Thiosulfate sulfurtransferase PspE (pspE), Escherichia coli

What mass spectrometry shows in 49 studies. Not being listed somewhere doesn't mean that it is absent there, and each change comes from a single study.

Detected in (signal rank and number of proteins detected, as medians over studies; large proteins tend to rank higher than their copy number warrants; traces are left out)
- cultured cells | rank 630 of 1900 (39 studies, middle half 440 to 880)
- cultured cells (Escherichia coli with Eggerthella lenta) | rank 570 of 1300 (1 study)
- cultured cells (Escherichia coli with Escherichia phage hildybeyeler) | rank 790 of 2400 (1 study)
- cultured cells (Escherichia coli with Piromyces finnis) | rank 850 of 1600 (1 study)
- cultured cells (Escherichia coli with Escherichia virus T7) | rank 1200 of 2700 (1 study)
- biofilm | rank 1300 of 2100 (2 studies, 990 to 1600)

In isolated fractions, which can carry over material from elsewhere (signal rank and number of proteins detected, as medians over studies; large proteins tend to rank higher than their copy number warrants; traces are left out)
- cultured cells, cell surface | rank 110 of 700 (1 study)
- cultured cells, insoluble fraction | rank 520 of 1900 (1 study)

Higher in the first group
- human serum vs RPMI medium, 2 h [Escherichia coli clinical strain B36 cells]: 2.1-fold (n=6)
- fur ryhB double deletion vs wild type, anaerobic growth [uropathogenic Escherichia coli CFT073 cells grown in MOPS glucose minimal medium]: 1.5-fold (n=3)
- exponential phase vs lag phase [Escherichia coli K-12 DH5α cells grown in M9LB medium]: 1.4-fold (n=3)
- early stationary phase vs exponential phase [Escherichia coli K-12 DH5α cells grown in M9LB medium]: 1.5-fold (n=3)
- tusA deletion vs wild type [Escherichia coli BW25113 cells grown anaerobically in LB with nitrate]: 2.8-fold (n=3)
- mnmA deletion vs wild type [Escherichia coli BW25113 cells grown anaerobically in LB with nitrate]: 2.5-fold (n=3)
- glucose plus casamino acids vs glucose only, strain LY177 [Escherichia coli cells grown in M9 minimal medium]: 1.9-fold (n=3)
- tsp deletion vs wild type [Escherichia coli K-12 MG1655 cells in late stationary phase LB culture]: 9.6-fold (n=3)

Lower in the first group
- dnaKJ deletion vs wild type [Escherichia coli MG1655 cells grown in LB]: 1.5-fold (n=2)
- dnaKJ and lon deletion vs wild type [Escherichia coli MG1655 cells grown in LB]: 2.4-fold (n=2)
- nanopillar surface NW-850-5 vs smooth titanium control surface [Escherichia coli K12 cells recovered from titanium discs after 24 h]: 7.8-fold (n=3)
- aerobic vs anaerobic growth, wild type [uropathogenic Escherichia coli CFT073 cells grown in MOPS glucose minimal medium]: 1.6-fold (n=3)
- aerobic vs anaerobic growth, wild type [Escherichia coli K-12 MG1655 cells grown in MOPS glucose minimal medium]: 1.8-fold (n=3)
- 90 min outgrowth vs stationary phase (0 min) [Escherichia coli K-12 cells growing in LB]: 3.9-fold (n=2)
- nitroxoline-resistant mutant M1 vs wild type [Escherichia coli ATCC 25922 grown to early stationary phase in Mueller-Hinton broth]: 2.4-fold (n=4)
- nitroxoline-resistant mutant M7 vs wild type [Escherichia coli ATCC 25922 grown to early stationary phase in Mueller-Hinton broth]: 1.8-fold (n=4)
- nitroxoline-resistant mutant M10 vs wild type [Escherichia coli ATCC 25922 grown to early stationary phase in Mueller-Hinton broth]: 8.9-fold (n=4)
- lon E240K suppressor vs rnpA49 parent, both at 30 C [Escherichia coli K-12 MG1655 cultures]: 1.9-fold (n=2)
- 5x rnpA49 amplification vs rnpA49 parent, both at 30 C [Escherichia coli K-12 MG1655 cultures]: 1.5-fold (n=2)
- recA deletion vs wild type, both treated with ciprofloxacin [Escherichia coli ATCC 25922 cultures in LB medium]: 1.5-fold (n=6)
- corramycin (0.125x MIC) vs DMSO [Escherichia coli ATCC 25922 cells grown in LB to early stationary phase]: 2.8-fold (n=4)

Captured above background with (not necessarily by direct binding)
- DXPS pull-down vs blank control [pull-downs from Escherichia coli MG1655 lysate with His-tag immobilized DXPS]: 4-fold (n=3, technical repeats)